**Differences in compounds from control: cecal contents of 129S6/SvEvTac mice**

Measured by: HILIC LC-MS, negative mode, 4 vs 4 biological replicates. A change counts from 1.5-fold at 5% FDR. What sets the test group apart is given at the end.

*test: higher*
Orotic acid: 21-fold, 4/4 agree; 3-Hydroxybutyric acid: 18-fold, 4/4 agree; Glucuronic acid: 12-fold, 4/4 agree; 2-Hydroxybutyric acid: 6.4-fold, 4/4 agree; Isocitric acid: 5.8-fold, 4/4 agree; Succinic acid: 3.2-fold, 4/4 agree; Lactic acid: 3.1-fold, 4/4 agree.

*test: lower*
Cytidine: 12-fold, 4/4 agree; Hexose: 10-fold, 4/4 agree; Guanine: 7.4-fold, 4/4 agree; Xanthine: 6.4-fold, 4/4 agree; Hypoxanthine: 5.9-fold, 4/4 agree; 3-Hydroxybenzoic acid: 4.1-fold, 4/4 agree; Guanosine: 3.8-fold, 4/4 agree; Pantothenic acid: 2.7-fold, 4/4 agree; Uracil: 2.7-fold, 4/4 agree.

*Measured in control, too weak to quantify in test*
Chenodeoxycholic acid: 4/4 replicates.

The comparison: metronidazole vs placebo, both on high-fat diet. 129S6/SvEvTac mice received metronidazole (1 g/L) or placebo in drinking water from 6 weeks of age and a 60%-fat diet from 7 to 11 weeks. After a two-hour fast, cecal contents were collected and polar metabolites measured by hydrophilic interaction LC-MS in negative ion mode. Metronidazole targets anaerobic bacteria, the dominant members of the cecal community.

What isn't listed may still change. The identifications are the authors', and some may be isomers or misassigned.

Orotic acid and 3-hydroxybutyric acid show the strongest increases, about 20-fold and 18-fold. Purine bases and nucleosides go down, including guanine, xanthine, hypoxanthine and guanosine. Chenodeoxycholic acid is not detected after metronidazole treatment.